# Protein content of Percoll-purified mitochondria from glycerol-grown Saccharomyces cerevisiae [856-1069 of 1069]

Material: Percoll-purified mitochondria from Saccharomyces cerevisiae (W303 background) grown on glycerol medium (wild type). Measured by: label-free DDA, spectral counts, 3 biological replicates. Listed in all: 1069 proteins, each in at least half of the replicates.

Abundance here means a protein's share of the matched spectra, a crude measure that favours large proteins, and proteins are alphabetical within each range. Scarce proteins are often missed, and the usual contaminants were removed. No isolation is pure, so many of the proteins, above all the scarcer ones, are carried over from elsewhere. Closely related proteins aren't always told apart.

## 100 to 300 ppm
* AAC1 – ADP,ATP carrier protein 1 [P04710]
* ADH4 – Alcohol dehydrogenase 4 [P10127]
* ARO9 – Aromatic amino acid aminotransferase 2 [P38840]
* CAM1 – Elongation factor 1-gamma 1 [P29547]
* CMD1 – Calmodulin [P06787]
* COX18 – Cytochrome c oxidase assembly protein COX18, mitochondrial [P53239]
* COX19 – Cytochrome c oxidase assembly protein COX19 [Q3E731]
* CPR5 – Peptidyl-prolyl cis-trans isomerase D [P35176]
* DPL1 – Sphingosine-1-phosphate lyase [Q05567]
* ECM33 – Cell wall protein ECM33 [P38248]
* EMP24 – Endosomal protein P24B [P32803]
* ERG11 – Lanosterol 14-alpha demethylase CYP51 [P10614]
* FAA4 – Long-chain-fatty-acid--CoA ligase 4 [P47912]
* FOL3 – Dihydrofolate synthetase [Q12676]
* HMF1 – Protein HMF1 [P40037]
* HSP30 – 30 kDa heat shock protein [P25619]
* HTD2 – Hydroxyacyl-thioester dehydratase type 2, mitochondrial [P38790]
* IRC3 – Putative ATP-dependent helicase IRC3 [Q06683]
* JEN1 – Carboxylic acid transporter protein homolog [P36035]
* LCB1 – Serine palmitoyltransferase 1 [P25045]
* MME1 – Mitochondrial magnesium exporter 1 [Q03829]
* MOD5 – tRNA dimethylallyltransferase [P07884]
* MRPL37 – Large ribosomal subunit protein mL54 [P36532]
* MRPL38 – Large ribosomal subunit protein uL14m [P35996]
* MRX10 – MIOREX complex component 10 [Q05648]
* MXR1 – Peptide methionine sulfoxide reductase [P40029]
* NNR2 – ATP-dependent (S)-NAD(P)H-hydrate dehydratase [P36059]
* PET130 – Protein PET130 [P47065]
* PIF1 – ATP-dependent DNA helicase PIF1 [P07271]
* PMT2 – Dolichyl-phosphate-mannose--protein mannosyltransferase 2 [P31382]
* PUS9 – tRNA pseudouridine(32) synthase, mitochondrial [Q12069]
* RPL38 – Large ribosomal subunit protein eL38 [P49167]
* RPS23A – Small ribosomal subunit protein uS12A [P0CX29]
* SCM4 – Protein SCM4 [P32564]
* SEC63 – Protein translocation protein SEC63 [P14906]
* SIS1 – Protein SIS1 [P25294]
* SLC1 – 1-acyl-sn-glycerol-3-phosphate acyltransferase [P33333]
* SSA2 – Heat shock protein SSA2 [P10592]
* SSZ1 – Ribosome-associated complex subunit SSZ1 [P38788]
* URA2 – Multifunctional protein URA2 [P07259]
* YAT2 – Carnitine O-acetyltransferase YAT2 [P40017]
* YGR053C – Uncharacterized protein YGR053C [P53234]
* YGR266W – Uncharacterized protein YGR266W [P53326]
* YMR087W – Probable ADP-ribose 1''-phosphate phosphatase YML087W [Q04299]

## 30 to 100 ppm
* AAP1 – Alanine/arginine aminopeptidase [P37898]
* ABP1 – Actin-binding protein [P15891]
* AHA1 – Hsp90 co-chaperone AHA1 [Q12449]
* AI3 – Intron-encoded DNA endonuclease aI3 [P03877]
* AI4 – Intron-encoded DNA endonuclease aI4 [P03878]
* APE3 – Aminopeptidase Y [P37302]
* BCY1 – cAMP-dependent protein kinase regulatory subunit [P07278]
* BFR1 – Nuclear segregation protein BFR1 [P38934]
* BI4 – Intron-encoded RNA maturase bI4 [P03879]
* CAF4 – CCR4-associated factor 4 [P36130]
* CAR2 – Ornithine aminotransferase [P07991]
* CDC12 – Cell division control protein 12 [P32468]
* CDC28 – Cyclin-dependent kinase 1 [P00546]
* CDC3 – Cell division control protein 3 [P32457]
* CDC33 – Eukaryotic translation initiation factor 4E [P07260]
* CDC60 – Leucine--tRNA ligase, cytoplasmic [P26637]
* CDS1 – Phosphatidate cytidylyltransferase [P38221]
* CHO1 – CDP-diacylglycerol--serine O-phosphatidyltransferase [P08456]
* CLU1 – Clustered mitochondria protein 1 [Q03690]
* CST9 – Chromosome stability protein 9 [Q06032]
* CWP1 – Cell wall protein CWP1 [P28319]
* CYB5 – Cytochrome b5 [P40312]
* CYS3 – Cystathionine gamma-lyase [P31373]
* DCS2 – Inactive diphosphatase DCS2 [Q12123]
* DED81 – Asparagine--tRNA ligase, cytoplasmic [P38707]
* DEG1 – tRNA pseudouridine(38/39) synthase [P31115]
* DFR1 – Dihydrofolate reductase [P07807]
* DTD1 – D-aminoacyl-tRNA deacylase [Q07648]
* EAT1 – Ethanol acetyltransferase 1 [P53208]
* EGD1 – Nascent polypeptide-associated complex subunit beta-1 [Q02642]
* ELO2 – Fatty acid elongase 2 [P25358]
* ELO3 – Fatty acid elongase 3 [P40319]
* EMC2 – ER membrane protein complex subunit 2 [P47133]
* EMI1 – Early meiotic induction protein 1 [Q04406]
* ERG20 – Farnesyl pyrophosphate synthase [P08524]
* ERG28 – Ergosterol biosynthetic protein 28 [P40030]
* ERG5 – C-22 sterol desaturase ERG5 [P54781]
* ERP1 – Protein ERP1 [Q05359]
* ESBP6 – Uncharacterized transporter ESBP6 [P53918]
* FAR8 – Factor arrest protein 8 [Q05040]
* FBP1 – Fructose-1,6-bisphosphatase [P09201]
* FMP16 – Protein FMP16, mitochondrial [Q12497]
* FTR1 – Plasma membrane iron permease [P40088]
* GAS3 – Probable 1,3-beta-glucanosyltransferase GAS3 [Q03655]
* GCD11 – Eukaryotic translation initiation factor 2 subunit gamma [P32481]
* GCD2 – Translation initiation factor eIF2B subunit delta [P12754]
* GDH1 – NADP-specific glutamate dehydrogenase 1 [P07262]
* GPH1 – Glycogen phosphorylase [P06738]
* GPT2 – Glycerol-3-phosphate O-acyltransferase 2 [P36148]
* GSP1 – GTP-binding nuclear protein GSP1/CNR1 [P32835]
* GUK1 – Guanylate kinase [P15454]
* GYP8 – GTPase-activating protein GYP8 [P43570]
* HCH1 – Hsp90 co-chaperone HCH1 [P53834]
* HHT1 – Histone H3 [P61830]
* HMI1 – ATP-dependent DNA helicase HMI1, mitochondrial [Q12039]
* HOM6 – Homoserine dehydrogenase [P31116]
* HSP150 – Cell wall mannoprotein HSP150 [P32478]
* HSP82 – ATP-dependent molecular chaperone HSP82 [P02829]
* IDP2 – Isocitrate dehydrogenase [NADP] cytoplasmic [P41939]
* IFA38 – Very-long-chain 3-oxoacyl-CoA reductase [P38286]
* ILS1 – Isoleucine--tRNA ligase, cytoplasmic [P09436]
* IMD2 – Inosine-5'-monophosphate dehydrogenase 2 [P38697]
* IML2 – Inclusion body clearance protein IML2 [P47031]
* IPP1 – Inorganic pyrophosphatase [P00817]
* IRC19 – Increased recombination centers protein 19 [Q07843]
* IST2 – Increased sodium tolerance protein 2 [P38250]
* KES1 – Oxysterol-binding protein homolog 4 [P35844]
* KRS1 – Lysine--tRNA ligase, cytoplasmic [P15180]
* LDH1 – Lipid droplet hydrolase 1 [P38139]
* LSB1 – LAS seventeen-binding protein 1 [P53281]
* MCK1 – Protein kinase MCK1 [P21965]
* MCO6 – ERMES regulator 1 [Q3E828]
* MCP1 – Mitochondrial adapter protein MCP1 [Q12106]
* MKT1 – Post-transcriptional regulator MKT1 [P40850]
* MLC1 – Myosin light chain 1 [P53141]
* MPD2 – Protein disulfide isomerase MPD2 [Q99316]
* MRP10 – Small ribosomal subunit protein mS37 [O75012]
* MRP8 – Uncharacterized protein MRP8 [P35719]
* MRX5 – MIOREX complex component 5 [P47007]
* MRX6 – MIOREX complex component 6 [P48564]
* MSC7 – Putative aldehyde dehydrogenase-like protein YHR039C [P38694]
* MTQ1 – Mitochondrial MRF1 N(5)-glutamine methyltransferase MTQ1 [P53944]
* MXR2 – Peptide methionine sulfoxide reductase 2 [P25566]
* NCE101 – Non-classical export protein 1 [Q02820]
* NHP6A – Non-histone chromosomal protein 6A [P11632]
* NHP6B – Non-histone chromosomal protein 6B [P11633]
* NOP1 – rRNA 2'-O-methyltransferase fibrillarin [P15646]
* NOP56 – Nucleolar protein 56 [Q12460]
* NTA1 – Protein N-terminal amidase [P40354]
* NUM1 – Nuclear migration protein NUM1 [Q00402]
* OLE1 – Acyl-CoA desaturase 1 [P21147]
* OLI1 – ATP synthase subunit 9, mitochondrial [P61829]
* OM14 – Mitochondrial outer membrane protein OM14 [P38325]
* OSH6 – Oxysterol-binding protein homolog 6 [Q02201]
* PAD1 – Flavin prenyltransferase PAD1, mitochondrial [P33751]
* PCP1 – Rhomboid protein 1, mitochondrial [P53259]
* PDR5 – Pleiotropic ABC efflux transporter of multiple drugs [P33302]
* PET20 – Protein PET20, mitochondrial [Q99373]
* PEX11 – Peroxisomal membrane protein PMP27 [Q12462]
* PNC1 – Nicotinamidase [P53184]
* POF1 – Nicotinamide mononucleotide adenylyltransferase [P25576]
* PTR2 – Peptide transporter PTR2 [P32901]
* PUS4 – tRNA pseudouridine synthase 4 [P48567]
* PUS6 – tRNA pseudouridine(31) synthase [P53294]
* RAD27 – Flap endonuclease 1 [P26793]
* RGI1 – Respiratory growth induced protein 1 [P40043]
* RHO3 – GTP-binding protein RHO3 [Q00245]
* RIB3 – 3,4-dihydroxy-2-butanone 4-phosphate synthase [Q99258]
* RNR2 – Ribonucleoside-diphosphate reductase small chain 1 [P09938]
* RNR4 – Ribonucleoside-diphosphate reductase small chain 2 [P49723]
* RPG1 – Eukaryotic translation initiation factor 3 subunit A [P38249]
* RPL22A – Large ribosomal subunit protein eL22A [P05749]
* RPL24B – Large ribosomal subunit protein eL24B [P24000]
* RPL34A – Large ribosomal subunit protein eL34A [P87262]
* RPL43A – Large ribosomal subunit protein eL43A [P0CX25]
* RPL6A – Large ribosomal subunit protein eL6A [Q02326]
* RPL8B – Large ribosomal subunit protein eL8B [P29453]
* RPS10A – Small ribosomal subunit protein eS10A [Q08745]
* RPS1A – Small ribosomal subunit protein eS1A [P33442]
* RPS21B – Small ribosomal subunit protein eS21B [Q3E754]
* RRG1 – Required for respiratory growth protein 1, mitochondrial [Q12167]
* RRG8 – Required for respiratory growth protein 8, mitochondrial [Q06109]
* RSP5 – E3 ubiquitin-protein ligase RSP5 [P39940]
* SAM2 – S-adenosylmethionine synthase 2 [P19358]
* SBP1 – Single-stranded nucleic acid-binding protein [P10080]
* SCP160 – Protein SCP160 [P06105]
* SEC61 – Protein transport protein SEC61 [P32915]
* SES1 – Serine--tRNA ligase, cytoplasmic [P07284]
* SEY1 – Protein SEY1 [Q99287]
* SGT2 – Small glutamine-rich tetratricopeptide repeat-containing protein 2 [Q12118]
* SHE10 – Outer spore wall assembly protein SHE10 [P53075]
* SNF7 – Vacuolar-sorting protein SNF7 [P39929]
* STI1 – Heat shock protein STI1 [P15705]
* STM1 – Suppressor protein STM1 [P39015]
* STT3 – Dolichyl-diphosphooligosaccharide--protein glycosyltransferase subunit STT3 [P39007]
* SUI1 – Eukaryotic translation initiation factor eIF-1 [P32911]
* SUP45 – Eukaryotic peptide chain release factor subunit 1 [P12385]
* TAF8 – Transcription initiation factor TFIID subunit 8 [Q03750]
* TCB1 – Tricalbin-1 [Q12466]
* TDH2 – Glyceraldehyde-3-phosphate dehydrogenase 2 [P00358]
* TOH1 – Probable circularly permuted 1,3-beta-glucanase YJL171C [P46992]
* TPD3 – Protein phosphatase PP2A regulatory subunit A [P31383]
* TPO3 – Polyamine transporter 3 [Q06451]
* TRM1 – tRNA (guanine(26)-N(2))-dimethyltransferase, mitochondrial [P15565]
* TRR1 – Thioredoxin reductase 1 [P29509]
* TSL1 – Trehalose synthase complex regulatory subunit TSL1 [P38427]
* UBA4 – Adenylyltransferase and sulfurtransferase UBA4 [P38820]
* UGP1 – UTP--glucose-1-phosphate uridylyltransferase [P32861]
* UPS3 – Protein UPS3, mitochondrial [Q04006]
* UTH1 – Probable secreted beta-glucosidase UTH1 [P36135]
* VMA13 – V-type proton ATPase subunit H [P41807]
* VMA4 – V-type proton ATPase subunit E [P22203]
* VMA5 – V-type proton ATPase subunit C [P31412]
* VMA7 – V-type proton ATPase subunit F [P39111]
* YCK1 – Casein kinase I homolog 1 [P23291]
* YDL177C – IMPACT family member YDL177C [Q12257]
* YDR341C – Arginine--tRNA ligase, cytoplasmic [Q05506]
* YET1 – Endoplasmic reticulum transmembrane protein 1 [P35723]
* YET3 – Endoplasmic reticulum transmembrane protein 3 [Q07451]
* YIP3 – Prenylated Rab acceptor 1 [P53633]
* YJL045W – Succinate dehydrogenase [ubiquinone] flavoprotein subunit 2, mitochondrial [P47052]
* YKL187C – Uncharacterized protein YKL187C [P34231]
* YKT6 – Synaptobrevin homolog YKT6 [P36015]
* YLR281C – Uncharacterized peptide chain release factor-like protein YLR281C, mitochondrial [Q05863]
* YLR460C – Uncharacterized protein YLR460C [P54007]
* YNL320W – Uncharacterized membrane protein YNL320W [P42840]
* YNR021W – UPF0674 endoplasmic reticulum membrane protein YNR021W [P53723]
* YPL245W – Uncharacterized protein YPL245W [Q12179]
* YPT7 – Ypt/Rab-type GTPase YPT7 [P32939]
* YRA1 – RNA annealing protein YRA1 [Q12159]